== Oryza sativa Os05g0156700, Os05g0156700 protein ==

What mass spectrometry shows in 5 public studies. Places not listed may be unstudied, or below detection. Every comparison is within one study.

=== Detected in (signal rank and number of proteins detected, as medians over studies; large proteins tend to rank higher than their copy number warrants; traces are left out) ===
• leaf	rank 2500 of 7500 (3 studies, 1300 to 2700)
• shoot (Oryza sativa with Rhizoctonia solani)	rank 2200 of 4300 (1 study)
• seed	rank 2700 of 6000 (1 study)
• shoot	rank 2300 of 4300 (1 study)
• seedling	rank 2600 of 4200 (1 study)

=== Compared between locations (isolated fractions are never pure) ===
• Oryza sativa; seed vs leaf: 2.6-fold lower (n=3)